GYG2 Glycogenin-2, Homo sapiens

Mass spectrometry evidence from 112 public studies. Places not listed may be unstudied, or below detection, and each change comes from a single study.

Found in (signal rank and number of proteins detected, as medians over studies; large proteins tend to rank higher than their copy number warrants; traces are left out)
• subcutaneous adipose tissue [no. 1100 of 3900 (3 studies, 970 to 2400)]
• dentate gyrus [no. 1300 of 4900 (1 study)]
• iPSC-derived cardiomyocyte differentiation culture [no. 1200 of 4400 (1 study)]
• hepatocyte spheroids [no. 1100 of 3700 (1 study)]
• hepatocytes [no. 1200 of 3500 (7 studies, 970 to 1900)]
• liver spheroids [no. 1700 of 5900 (1 study)]
• Ewing sarcoma cells [no. 1900 of 7300 (1 study)]
• visceral adipose tissue [no. 1100 of 2300 (1 study)]
• breast [no. 2100 of 7300 (1 study)]
• embryoid bodies [no. 1800 of 4700 (1 study)]
• adipocytes [no. 1700 of 3700 (2 studies, 1400 to 2000)]
• liver [no. 2000 of 4900 (13 studies, middle half 1600 to 2500)]
• iPSC-derived cardiomyocytes [no. 2500 of 6100 (2 studies, 1800 to 3200)]
• olfactory bulb [no. 2000 of 3300 (1 study)]
• embryonic stem cells [no. 3400 of 9000 (3 studies, 1600 to 3600)]
• Ewing sarcoma xenograft tumors (Homo sapiens with Mus musculus) [no. 2800 of 5600 (1 study)]
• induced pluripotent stem cells [no. 3500 of 7800 (8 studies, middle half 3000 to 4000)]
• articular chondrocytes [no. 3400 of 7200 (1 study)]
• iPSC-derived astrocytes [no. 2900 of 5200 (1 study)]
• iPSC-derived neurons [no. 3800 of 8200 (2 studies, 3400 to 4200)]
• iPSC-derived astrocytes (Homo sapiens with JC polyomavirus) [no. 3800 of 7600 (1 study)]
• hippocampus [no. 3300 of 5300 (1 study)]
• H9 embryonic stem cells [no. 3100 of 4600 (1 study)]
• entorhinal cortex [no. 3200 of 4800 (1 study)]
• cultured adipocytes [no. 3600 of 6000 (1 study)]
• stem cell-derived cerebral organoids [no. 3500 of 5600 (1 study)]
• SaOS-2 cells [no. 3900 of 7000 (1 study)]
• hESC-derived organoids [no. 4000 of 7200 (1 study)]
• Huh7 cells [no. 4600 of 9000 (2 studies, 4200 to 4900)]
• Caco-2 cells (Homo sapiens with Severe acute respiratory syndrome coronavirus 2) [no. 4300 of 7400 (1 study)]
• melanoma [no. 4300 of 7400 (2 studies, 3800 to 4900)]
• iPSC-derived retinal pigment epithelium [no. 4400 of 7600 (1 study)]
• Caco-2 cells [no. 4400 of 7400 (1 study)]
• iPSC-derived myoblasts [no. 3900 of 5700 (1 study)]
• dermal fibroblasts [no. 3900 of 5700 (1 study)]
• iPSC-derived cardiac cells [no. 4300 of 6800 (1 study)]
• midbrain organoids [no. 4200 of 6300 (1 study)]
• cholangiocytes [no. 4700 of 7500 (1 study)]
• metastatic pancreatic ductal adenocarcinoma tumor [no. 4600 of 7000 (1 study)]
• induced neurons [no. 5200 of 8700 (2 studies, 5000 to 5400)]
• HAP1 cells [no. 5000 of 7900 (4 studies, 2000 to 5700)]
• MEL202 R625G-DEG cells [no. 5100 of 7900 (1 study)]
• cancer cell lines [no. 4900 of 7300 (1 study)]
• Calu-3 cells [no. 5000 of 7400 (1 study)]
• iPSC-derived neuronal cells [no. 5100 of 7600 (1 study)]
• HFFF-TERT fibroblasts (Homo sapiens with Human betaherpesvirus 5) [no. 5200 of 7800 (1 study)]
• A549 cells [no. 5200 of 7800 (2 studies)]
• iPSC-derived dopaminergic neurons [no. 5600 of 8800 (1 study)]
• SK-MEL-2 cells [no. 5400 of 8000 (1 study)]
• U2OS cells [no. 5600 of 8700 (1 study)]
• HepG2 cells [no. 5500 of 8400 (2 studies, 5400 to 5700)]
• SK-MEL-28 cells [no. 6500 of 11000 (1 study)]
• foreskin fibroblasts [no. 6100 of 9000 (1 study)]

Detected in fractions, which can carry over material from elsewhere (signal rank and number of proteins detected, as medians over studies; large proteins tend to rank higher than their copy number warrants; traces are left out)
• liver, microsomes [no. 470 of 3800 (1 study)]

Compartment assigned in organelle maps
• cytosol [NCI-H727 cells, HEK293 cells, iNeurons]
• cytosol, including cytoskeleton [HCC827 cells, MCF7 cells]

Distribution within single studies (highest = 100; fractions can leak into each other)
• CAL-51 cells 100, MDA-MB-157 cells 34, HCC1143 cells 21, MCF7 cells 14, down to HCC38 cells 11
• hepatocytes 100
• embryoid bodies 100, embryonic stem cells 94, foreskin fibroblasts 35
• embryonic stem cells 100, embryoid bodies 91, foreskin fibroblasts 34
• SK-MEL-1 cells 100, SH-4 cells 91, G-361 cells 35, SK-MEL-3 cells 13, down to A375 cells 3
• PEER cells 100, BE-13 cells 77, CCRF-CEM cells 75, REH cells 59, down to MN-60 cells 2
• induced pluripotent stem cells 100, iPSC-derived endothelial cells 14

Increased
• Alzheimer's disease vs age-matched controls — angular gyrus of human brain, sarkosyl-insoluble fraction — 2.1-fold (n=44)
• rosiglitazone vs solvent control — adipocytes differentiated in culture from stromal vascular fraction cells of human subcutaneous adipose tissue — 11-fold (n=7)
• doxycycline-induced EWSR1-ERG knockdown vs untreated — human EW-3 Ewing sarcoma cells with doxycycline-inducible EWSR1-ERG shRNA — 1.8-fold (n=3)
• HBO1 overexpression vs empty vector — human HEK293T cells — quantified only in HBO1 overexpression (n=3)
• follistatin vs untreated — human embryonic stem cell-derived skeletal muscle myotubes (GENEA016 line) differentiated in culture — 1.8-fold (n=3)
• replicative senescent vs proliferative, both ATP-supplemented — NP-40-soluble fraction of human IMR90 lung fibroblasts — 1.7-fold (n=4)
• replicative senescent vs proliferative — total lysate of human IMR90 lung fibroblasts — 2.3-fold (n=4)
• DMAG-17 (3 days) vs untreated — proliferative early-passage human IMR90 lung fibroblasts — 1.6-fold (n=3)
• serum starvation (0.01% FBS, 1 day) vs complete medium — proliferative early-passage human IMR90 lung fibroblasts — 1.9-fold (n=3)
• replicative senescent vs proliferative cells — human IMR90 lung fibroblasts — 2.6-fold (n=4)
• replicative senescence vs proliferative — human IMR90 lung fibroblasts — 2-fold (n=4)
• replicative senescence vs proliferative, both treated with 8 uM Bortezomib for 4 h — human IMR90 lung fibroblasts — 1.8-fold (n=4)
• iPSC 201B7 vs parental dermal fibroblasts — human induced pluripotent stem cells 201B7 vs human dermal fibroblasts HDF1388 in culture — quantified only in iPSC (n=3)
• pitavastatin (24 h) vs DMSO, in BRAF-inhibitor resistant cells — human K029A melanoma cells — 2.7-fold (n=3)
• long-term estrogen-deprived (LTED) cells in their own estrogen-free medium vs parental cells in normal medium — human MCF7 breast cancer cells — quantified only in LTED (n=3)
• day 3 vs day 0 of neuronal induction, 2D culture — human ReNcell neural stem cells differentiated into neurons — 1.7-fold (n=2)
• day 8 vs day 0 of neuronal induction, 2D culture — human ReNcell neural stem cells differentiated into neurons — 2.4-fold (n=2)
• day 18 vs day 0 of neuronal induction, 2D culture — human ReNcell neural stem cells differentiated into neurons — 3.1-fold (n=2)
• day 18 vs day 0 of neuronal induction, 3D culture — human ReNcell neural stem cells differentiated into neurons — 1.7-fold (n=2)
• rosiglitazone vs DMSO (4 days) — in vitro differentiated human SGBS adipocytes — 1.6-fold (n=4)
• 10 µM TBBPA vs DMSO (4 days) — in vitro differentiated human SGBS adipocytes — 2.3-fold (n=4)
• 10 µM TCBPA vs DMSO (4 days) — in vitro differentiated human SGBS adipocytes — 2.7-fold (n=4)
• 2 days after wounding vs 1 day after wounding — full-thickness skin biopsies from leg wounds of healthy older adults — 1.5-fold (n=14)

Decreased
• triple-negative breast tumor vs matched adjacent non-tumor tissue — surgically resected breast tissue from patients with triple-negative breast cancer — 12-fold (n=9)
• cortical organoids (IDMA medium) vs undifferentiated iPSCs — 10-week cortical organoids differentiated from human induced pluripotent stem cells vs human induced pluripotent stem cells (UCLiOO017-A-1 line) — 1.6-fold (n=3)
• 14 days of differentiation (PBS) vs undifferentiated — human neural stem cells differentiated in culture for 14 days vs human neural stem cells in culture — quantified only in undifferentiated (n=3)
• HNF4A DNA-binding domain deletion vs wild type, at day 9 — hepatic progenitor cells (day 9 of differentiation) derived from human embryonic stem cells — 1.9-fold (n=4)
• induced hepatocytes vs iPSCs, both control — induced hepatocytes differentiated from human iPSCs in culture vs human induced pluripotent stem cells — quantified only in iPSC control (n=5)
• day 6 vs day 0 of neuronal differentiation — H9 human embryonic stem cells differentiating into induced neurons by NGN2 induction — 1.4-fold (n=2)
• day 8 vs day 0 of neuronal differentiation — H9 human embryonic stem cells differentiating into induced neurons by NGN2 induction — 2.3-fold (n=2)
• day 10 vs day 0 of neuronal differentiation — H9 human embryonic stem cells differentiating into induced neurons by NGN2 induction — 2.7-fold (n=2)
• day 12 vs day 0 of neuronal differentiation — H9 human embryonic stem cells differentiating into induced neurons by NGN2 induction — 2.2-fold (n=2)
• iPSC-derived endothelial cells (day 21) vs undifferentiated iPSCs — human iPSC-derived endothelial cells vs human induced pluripotent stem cells — 6.2-fold (n=3)
• day 17 of differentiation vs day 0 — human induced pluripotent stem cells differentiated into keratinocytes in culture — 2.2-fold (n=5)
• passage 0 vs day 17 of differentiation — human induced pluripotent stem cells differentiated into keratinocytes in culture — 2-fold (n=5)
• day 7 of neuronal differentiation vs undifferentiated iPSCs — human KOLF2.1J iPSCs differentiated into neurons in culture — 3-fold (n=5)
• day 10 of neuronal differentiation vs undifferentiated iPSCs — human KOLF2.1J iPSCs differentiated into neurons in culture — 1.8-fold (n=5)
• day 14 of neuronal differentiation vs undifferentiated iPSCs — human KOLF2.1J iPSCs differentiated into neurons in culture — 1.8-fold (n=5)
• chronic BRAF-inhibitor resistant vs parental, both DMSO-treated — human K029A melanoma cells — 75-fold (n=3)
• hepatocellular carcinoma tumor vs adjacent non-tumor tissue — liver tissue from patients with hepatocellular carcinoma — 8.8-fold (n=124)
• hepatocellular carcinoma tumor vs matched adjacent non-tumor tissue — liver tissue of hepatocellular carcinoma patients — 7.8-fold (n=8)
• lymphocyte-rich hepatocellular carcinoma vs adjacent normal tissue — formalin-fixed paraffin-embedded liver tissue from patients with hepatocellular carcinoma — 8.1-fold (n=13)
• hepatocellular carcinoma tumor vs adjacent non-tumorous liver — immune cell-depleted cell pellets (tumor, hepatocyte and stromal cells) from liver tissue of patients with hepatocellular carcinoma — 2.4-fold (n=29)
• severe alcohol-related hepatitis vs healthy liver — RIPA-insoluble protein fraction of human liver tissue — 6.2-fold (n=11)
• squamous cell carcinoma vs adenocarcinoma — early-stage non-small cell lung cancer tumours — 1.3-fold (n=32)
• large cell neuroendocrine carcinoma vs adenocarcinoma — early-stage non-small cell lung cancer tumours — 1.5-fold (n=10)
• doxycycline-induced CDS2 knockout vs DMSO vehicle — human OMM2.5 uveal melanoma cells expressing Cas9 with a doxycycline-inducible CDS2 sgRNA — 1.5-fold (n=3)
• JNJ-64619178 plus indisulam (96 h) vs DMSO — human PSN1 pancreatic cancer cells — 1.7-fold (n=8)
• 10 µM TBBPS vs DMSO (8 days) — in vitro differentiated human SGBS adipocytes — 1.6-fold (n=4)
• 10 µM TCBPS vs DMSO (8 days) — in vitro differentiated human SGBS adipocytes — 2.1-fold (n=4)
• doxycycline-induced EWSR1-FLI1 knockdown vs untreated — human SK-ES-1 Ewing sarcoma cells with doxycycline-inducible EWSR1-FLI1 shRNA — 1.7-fold (n=3)

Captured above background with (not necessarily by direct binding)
• lysosomal APEX2 (LAMP1) vs cytosolic APEX2 (NES) — streptavidin pull-downs of APEX2-biotinylated proteins from human HEK293T cells — 3.4-fold (n=3)

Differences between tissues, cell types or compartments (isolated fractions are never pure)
• density fraction 8 vs fraction 1 — extracellular vesicles isolated by density gradient from postmortem brain tissue of individuals with Alzheimer's disease — 3.6-fold higher (n=5)
• supermeres vs extracellular vesicle pellet, 3D culture — conditioned medium of human DiFi colorectal cancer cells — quantified only in EV pellet 3D (n=3)
• foreskin fibroblasts vs H9 embryonic stem cells — Homo sapiens — 2.7-fold lower (n=3)
• foreskin fibroblasts vs HS980 embryonic stem cells — Homo sapiens — 2.9-fold lower (n=3)
• hepatic stellate cells vs hepatocytes — Homo sapiens — quantified only in Hepatocytes (n=3)
• HUVECs vs iPSCs — Homo sapiens — quantified only in iPSC (n=3)
• liver sinusoidal endothelial cells vs hepatocytes — Homo sapiens — quantified only in Hepatocytes (n=3)

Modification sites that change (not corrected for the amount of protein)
• S397 phosphorylation (A0A1W2PQ75): 4 days vs 0 min of differentiation — human pluripotent stem cells differentiating into cerebral organoids — 1.4-fold lower (n=4)
• S399 phosphorylation (O15488): 2 µM rosiglitazone vs solvent control — differentiated human SGBS adipocytes at day 12 — quantified only in rosiglitazone (n=4)
• S420 phosphorylation (O15488): 2 µM rosiglitazone vs solvent control — differentiated human SGBS adipocytes at day 12 — 36-fold higher (n=4)